ZNF557 – Zinc finger protein 557, Homo sapiens

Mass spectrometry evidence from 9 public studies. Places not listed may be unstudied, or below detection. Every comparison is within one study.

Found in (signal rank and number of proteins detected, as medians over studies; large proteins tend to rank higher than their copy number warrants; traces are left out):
* HaCaT cells: rank 2300 of 8400 (1 study)
* GAMG cells: rank 2400 of 7400 (1 study)
* U-87 MG cells: rank 3700 of 7400 (1 study)
* A375 cells: rank 5800 of 9000 (1 study)
* HCT116 cells: rank 6100 of 9000 (1 study)

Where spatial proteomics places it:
* nucleus: NCI-H1975 cells, NCI-H727 cells, HEK293 cells
* nucleus, including nucleolus: HCC827 cells
* nucleus, including speckles: NCI-H322 cells

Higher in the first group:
* human HCT-116 colon cancer cells; CB039 (24 h) vs DMSO: 4.3-fold (n=4)
* human HCT-116 colon cancer cells; CB093 (24 h) vs DMSO: 2.2-fold (n=4)
* early-stage non-small cell lung cancer tumours; large cell neuroendocrine carcinoma vs adenocarcinoma: 1.4-fold (n=10)

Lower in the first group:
* human HCT116 cells with auxin-inducible degron-tagged UPF1; auxin-induced UPF1 depletion (15 h) vs DMSO: 1.9-fold (n=5)
* human HCT116 cells with auxin-inducible degron-tagged UPF1; auxin-induced UPF1 depletion (18 h) vs DMSO: 2.1-fold (n=5)
* human MV4-11 leukemia cells; PROTAC 43 pretreatment vs DMSO pretreatment, both followed by a1dj (10 nM, 2 h): 2-fold (n=4)